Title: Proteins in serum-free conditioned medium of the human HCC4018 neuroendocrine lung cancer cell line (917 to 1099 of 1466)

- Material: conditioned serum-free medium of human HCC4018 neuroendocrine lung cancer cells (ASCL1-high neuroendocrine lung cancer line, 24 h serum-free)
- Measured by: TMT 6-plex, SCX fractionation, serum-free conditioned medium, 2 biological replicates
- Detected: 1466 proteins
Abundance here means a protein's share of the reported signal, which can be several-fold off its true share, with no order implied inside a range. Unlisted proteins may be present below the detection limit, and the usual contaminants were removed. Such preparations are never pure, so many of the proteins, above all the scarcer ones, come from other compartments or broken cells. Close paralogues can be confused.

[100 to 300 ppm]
gene,accession,description,known_location
ACAT2,Q9BWD1,"Acetyl-CoA acetyltransferase, cytosolic",cytoplasm and cytosol
ACIN1,Q9UKV3,Apoptotic chromatin condensation inducer in the nucleus,nucleus and nucleoplasm
ACY1,Q03154,Aminoacylase-1,cytoplasm
ADAM9,Q13443,Disintegrin and metalloproteinase domain-containing protein 9,cell membrane and secreted
ADK,P55263,Adenosine kinase,nucleus and cytoplasm
AGA,P20933,N(4)-(beta-N-acetylglucosaminyl)-L-asparaginase,lysosome
ANXA3,P12429,Annexin A3,
ANXA7,P20073,Annexin A7,
APRT,P07741,Adenine phosphoribosyltransferase,cytoplasm
ARPC5L,Q9BPX5,Actin-related protein 2/3 complex subunit 5-like protein,cytoplasm and cytoskeleton
BCLAF1,Q9NYF8,Bcl-2-associated transcription factor 1,cytoplasm and nucleus
BGN,P21810,Biglycan,secreted and extracellular space
BMP1,P13497,Bone morphogenetic protein 1,Golgi and secreted
BTF3L4,Q96K17,Transcription factor BTF3 homolog 4,
C22orf28,IPI:IPI00550689.3,UPF0027 protein C22orf28,
CA11,O75493,Carbonic anhydrase-related protein 11,secreted
CADM2,Q8N3J6,Cell adhesion molecule 2,cell membrane and synapse
CAPRIN1,Q14444,Caprin-1,cytoplasm and cytoplasmic ribonucleoprotein granule
CBR1,P16152,Carbonyl reductase [NADPH] 1,cytoplasm
CCDC25,Q86WR0,Coiled-coil domain-containing protein 25,cell membrane and endomembrane system
CD2BP2,O95400,CD2 antigen cytoplasmic tail-binding protein 2,cytoplasm and nucleus
CD55,P08174,Complement decay-accelerating factor,cell membrane and secreted
CDV3,Q9UKY7,Protein CDV3 homolog,cytoplasm
CEACAM5,P06731,Cell adhesion molecule CEACAM5,cell membrane and apical cell membrane
CEACAM6,P40199,Cell adhesion molecule CEACAM6,cell membrane and apical cell membrane
CELSR3,Q9NYQ7,Cadherin EGF LAG seven-pass G-type receptor 3,cell membrane
CHM,P24386,Rab proteins geranylgeranyltransferase component A 1,cytoplasm and cytosol
CHMP2A,O43633,Charged multivesicular body protein 2a,late endosome membrane and nucleus
CLTA,P09496,Clathrin light chain A,cytoplasmic vesicle membrane and membrane
COL5A1,P20908,Collagen alpha-1(V) chain,secreted and extracellular space
COPS4,Q9BT78,COP9 signalosome complex subunit 4,cytoplasm and nucleus
COPS6,Q7L5N1,COP9 signalosome complex subunit 6,nucleus and cytoplasm
CPB2,Q96IY4,Carboxypeptidase B2,secreted
CRIP2,P52943,Cysteine-rich protein 2,
CSDE1,O75534,Cold shock domain-containing protein E1,cytoplasm and stress granule
CSNK2A1,P68400,Casein kinase II subunit alpha,nucleus
CTSZ,Q9UBR2,Cathepsin Z,lysosome
CXCL13,O43927,C-X-C motif chemokine 13,secreted
DCLK1,O15075,Serine/threonine-protein kinase DCLK1,
DENR,O43583,Density-regulated protein,cytoplasm
DHPS,P49366,Deoxyhypusine synthase,
DNAJB1,P25685,DnaJ homolog subfamily B member 1,cytoplasm and nucleus
DNAJC7,Q99615,DnaJ homolog subfamily C member 7,cytoplasm and nucleus
DUT,P33316,"Deoxyuridine 5'-triphosphate nucleotidohydrolase, mitochondrial",nucleus and mitochondrion
DYNC1I2,Q13409,Cytoplasmic dynein 1 intermediate chain 2,cytoplasm and cytoskeleton
EDF1,O60869,Endothelial differentiation-related factor 1,cytoplasm and nucleus
EEA1,Q15075,Early endosome antigen 1,cytoplasm and early endosome membrane
EIF2S3,P41091,Eukaryotic translation initiation factor 2 subunit 3,cytoplasm and cytosol
EIF4H,Q15056,Eukaryotic translation initiation factor 4H,cytoplasm and perinuclear region
EIF5,P55010,Eukaryotic translation initiation factor 5,cytoplasm
ELAVL2,Q12926,ELAV-like protein 2,
ERP44,Q9BS26,Endoplasmic reticulum resident protein 44,endoplasmic reticulum
EWSR1,Q01844,RNA-binding protein EWS,nucleus and cytoplasm
FAF1,Q9UNN5,FAS-associated factor 1,nucleus
FAM49B,IPI:IPI00303318.2,Protein FAM49B,
FBP1,P09467,"Fructose-1,6-bisphosphatase 1",
FGF9,P31371,Fibroblast growth factor 9,secreted
FKBP2,P26885,Peptidyl-prolyl cis-trans isomerase FKBP2,endoplasmic reticulum
FLRT2,O43155,Leucine-rich repeat transmembrane protein FLRT2,cell membrane and endoplasmic reticulum
FLRT3,Q9NZU0,Leucine-rich repeat transmembrane protein FLRT3,cell membrane and presynaptic cell membrane
FTO,Q9C0B1,Alpha-ketoglutarate-dependent dioxygenase FTO,nucleus and cytoplasm
FUCA2,Q9BTY2,Plasma alpha-L-fucosidase,secreted
FXR1,P51114,RNA-binding protein FXR1,cytoplasm and cytoplasmic ribonucleoprotein granule
G3BP1,Q13283,Ras GTPase-activating protein-binding protein 1,cytoplasm and cytosol
GLO1,Q04760,Lactoylglutathione lyase,
GNAO1,P09471,Guanine nucleotide-binding protein G(o) subunit alpha,cell membrane and membrane
GNPDA1,P46926,Glucosamine-6-phosphate deaminase 1,cytoplasm
GTF2F1,P35269,General transcription factor IIF subunit 1,nucleus
GTF2I,P78347,General transcription factor II-I,cytoplasm and nucleus
GYG1,P46976,Glycogenin-1,cytoplasm and nucleus
H2AFY,IPI:IPI00059366.4,"H2A histone family, member Y isoform 2",
HDGFRP3,IPI:IPI00007063.5,Hepatoma-derived growth factor-related protein 3,
HNRNPH2,P55795,Heterogeneous nuclear ribonucleoprotein H2,nucleus and nucleoplasm
IGBP1,P78318,Immunoglobulin-binding protein 1,cytoplasm
IGFBP3,P17936,Insulin-like growth factor-binding protein 3,secreted and nucleus
INHBB,P09529,Inhibin beta B chain,secreted
ITPA,Q9BY32,Inosine triphosphate pyrophosphatase,cytoplasm
KLC1,Q07866,Kinesin light chain 1,cell projection and growth cone
LACTB2,Q53H82,Endoribonuclease LACTB2,mitochondrion
LGI2,Q8N0V4,Leucine-rich repeat LGI family member 2,secreted
LMAN1,P49257,Protein ERGIC-53,endoplasmic reticulum and Golgi
LOC650157,IPI:IPI00397191.4,similar to peptidyl-Pro cis trans isomerase,
LY6G5B/CSNK2B,Q8NDX9,Lymphocyte antigen 6 complex locus protein G5b,secreted
LYPLA1,O75608,Acyl-protein thioesterase 1,cytoplasm and cell membrane
LZIC,Q8WZA0,Protein LZIC,
MAN2B1,O00754,Lysosomal alpha-mannosidase,lysosome
MANEAL,Q5VSG8,"Glycoprotein endo-alpha-1,2-mannosidase-like protein",Golgi
MANF,P55145,Mesencephalic astrocyte-derived neurotrophic factor,secreted and endoplasmic reticulum
MAP4,P27816,Microtubule-associated protein 4,cytoplasm and cytoskeleton
MAPT,P10636,Microtubule-associated protein tau,cytoplasm and cytosol
MCAM,P43121,Cell surface glycoprotein MUC18,membrane
MCM2,P49736,DNA replication licensing factor MCM2,nucleus and chromosome
MT1G,P13640,Metallothionein-1G,
MTHFD1,P11586,"C-1-tetrahydrofolate synthase, cytoplasmic",cytoplasm
MYL6/MYL6B,P60660,Myosin light polypeptide 6,
NAGA,P17050,Alpha-N-acetylgalactosaminidase,lysosome
NAP1L1,P55209,Nucleosome assembly protein 1-like 1,nucleus and melanosome
NEGR1,Q7Z3B1,Neuronal growth regulator 1,cell membrane
NMT1,P30419,Glycylpeptide N-tetradecanoyltransferase 1,cytoplasm and cytosol
NOMO1/NOMO3,Q15155,BOS complex subunit NOMO1,endoplasmic reticulum
NUDT3,O95989,Diphosphoinositol polyphosphate phosphohydrolase 1,cytoplasm and nucleus
OAT,P04181,"Ornithine aminotransferase, mitochondrial",mitochondrion
PCNP,Q8WW12,PEST proteolytic signal-containing nuclear protein,nucleus
PFDN2,Q9UHV9,Prefoldin subunit 2,nucleus and cytoplasm
PGM2,Q96G03,Phosphopentomutase,cytoplasm and cytosol
PGM3,O95394,Phosphoacetylglucosamine mutase,
PIN1,Q13526,Peptidyl-prolyl cis-trans isomerase NIMA-interacting 1,nucleus and cytoplasm
PIN4,Q9Y237,Peptidyl-prolyl cis-trans isomerase NIMA-interacting 4,nucleus and nucleolus
PLCB4,Q15147,"1-phosphatidylinositol 4,5-bisphosphate phosphodiesterase beta-4",cell membrane
PLOD1,Q02809,"Procollagen-lysine,2-oxoglutarate 5-dioxygenase 1",rough endoplasmic reticulum membrane
PLS1,Q14651,Plastin-1,cytoplasm and cell projection
PPP1CA,P62136,Serine/threonine-protein phosphatase PP1-alpha catalytic subunit,cytoplasm and nucleus
PPP2R2A,P63151,Serine/threonine-protein phosphatase 2A 55 kDa regulatory subunit B alpha isoform,
PPP6C,O00743,Serine/threonine-protein phosphatase 6 catalytic subunit,mitochondrion and cytoplasm
PREP,P48147,Prolyl endopeptidase,cytoplasm
PROS1,P07225,Vitamin K-dependent protein S,secreted
PSMD4,P55036,26S proteasome non-ATPase regulatory subunit 4,
PSMD7,P51665,26S proteasome non-ATPase regulatory subunit 7,
PSMD9,O00233,26S proteasome non-ATPase regulatory subunit 9,
PSPH,P78330,Phosphoserine phosphatase,cytoplasm and cytosol
PTPRZ1,P23471,Receptor-type tyrosine-protein phosphatase zeta,cell membrane and secreted
PVR,P15151,Poliovirus receptor,cell membrane and secreted
PVRL1,IPI:IPI00003648.2,Poliovirus receptor-related protein 1,
RAC1,P63000,Ras-related C3 botulinum toxin substrate 1,cell membrane and melanosome
RAE1,P78406,mRNA export factor RAE1,cytoplasm and nucleus
RANBP1,P43487,Ran-specific GTPase-activating protein,
RBBP7,Q16576,Histone-binding protein RBBP7,nucleus
RBM8A,Q9Y5S9,RNA-binding protein 8A,nucleus and cytoplasm
RBX1,P62877,E3 ubiquitin-protein ligase RBX1,cytoplasm and nucleus
RPL11,P62913,Large ribosomal subunit protein uL5,nucleus and nucleolus
RPL22,P35268,Large ribosomal subunit protein eL22,cytoplasm
RPL23,P62829,Large ribosomal subunit protein uL14,cytoplasm
RPL24,P83731,Large ribosomal subunit protein eL24,cytoplasm
RPL29P31,IPI:IPI00173589.2,similar to ribosomal protein L29,
RPL31,P62899,Large ribosomal subunit protein eL31,cytoplasm
RPL32,P62910,Large ribosomal subunit protein eL32,cytoplasm
RPL38,P63173,Large ribosomal subunit protein eL38,cytoplasm
RPL9,P32969,Large ribosomal subunit protein uL6,cytoplasm
RPS17,P08708,Small ribosomal subunit protein eS17,cytoplasm and nucleus
RPS18,P62269,Small ribosomal subunit protein uS13,cytoplasm
RPS26,P62854,Small ribosomal subunit protein eS26,cytoplasm and cytosol
RRBP1,Q9P2E9,Ribosome-binding protein 1,endoplasmic reticulum
SAFB,Q15424,Scaffold attachment factor B1,nucleus
SARNP,P82979,SAP domain-containing ribonucleoprotein,nucleus
SDHA,P31040,"Succinate dehydrogenase [ubiquinone] flavoprotein subunit, mitochondrial",mitochondrion
SEC13,P55735,Protein SEC13 homolog,cytoplasmic vesicle and copii-coated vesicle membrane
SEMA3C,Q99985,Semaphorin-3C,secreted
SF1,Q15637,Splicing factor 1,nucleus
SGCE,O43556,Epsilon-sarcoglycan,cell membrane and sarcolemma
SGTA,O43765,Small glutamine-rich tetratricopeptide repeat-containing protein alpha,cytoplasm and nucleus
SH3BGRL2,Q9UJC5,SH3 domain-binding glutamic acid-rich-like protein 2,nucleus
SH3BGRL3,Q9H299,SH3 domain-binding glutamic acid-rich-like protein 3,cytoplasm and cytosol
SLITRK6,Q9H5Y7,SLIT and NTRK-like protein 6,cell membrane
SMOC2,Q9H3U7,SPARC-related modular calcium-binding protein 2,secreted and extracellular space
SNRNP40,Q96DI7,U5 small nuclear ribonucleoprotein 40 kDa protein,nucleus
SNRPA,P09012,U1 small nuclear ribonucleoprotein A,nucleus
SNW1,Q13573,SNW domain-containing protein 1,nucleus
SOD2,P04179,"Superoxide dismutase [Mn], mitochondrial",mitochondrion
SRRT,Q9BXP5,Serrate RNA effector molecule homolog,nucleus and nucleoplasm
SSBP1,Q04837,"Single-stranded DNA-binding protein, mitochondrial",mitochondrion
STXBP1,P61764,Syntaxin-binding protein 1,cytoplasm and cytosol
TAGLN3,Q9UI15,Transgelin-3,
TCEB1,IPI:IPI00300341.5,Transcription elongation factor B polypeptide 1,
TFF3,Q07654,Trefoil factor 3,secreted and extracellular space
THBS4,P35443,Thrombospondin-4,endoplasmic reticulum and sarcoplasmic reticulum
THUMPD1,Q9NXG2,THUMP domain-containing protein 1,
TINAGL1,Q9GZM7,Tubulointerstitial nephritis antigen-like,secreted
TMSL3,IPI:IPI00180240.2,Thymosin beta-4-like protein 3,
TRA2B,P62995,Transformer-2 protein homolog beta,nucleus
TSG101,Q99816,Tumor susceptibility gene 101 protein,cytoplasm and early endosome membrane
TSTA3,IPI:IPI00014361.1,GDP-L-fucose synthetase,
TWF1,Q12792,Twinfilin-1,cytoplasm and cytoskeleton
UBE2T,Q9NPD8,Ubiquitin-conjugating enzyme E2 T,nucleus
UBFD1,O14562,Ubiquitin domain-containing protein UBFD1,
UFD1L,IPI:IPI00218292.2,Ubiquitin fusion degradation protein 1 homolog,
UROD,P06132,Uroporphyrinogen decarboxylase,cytoplasm and cytosol
VASP,P50552,Vasodilator-stimulated phosphoprotein,cytoplasm and cytoskeleton
VNN1,O95497,Pantetheinase,cell membrane
WASL,O00401,Actin nucleation-promoting factor WASL,cytoplasm and cytoskeleton
WDR77,Q9BQA1,Methylosome protein WDR77,nucleus and cytoplasm
YES1,P07947,Tyrosine-protein kinase Yes,cell membrane and cytoplasm
YWHAH,Q04917,14-3-3 protein eta,
ZNF207,O43670,BUB3-interacting and GLEBS motif-containing protein ZNF207,nucleus and chromosome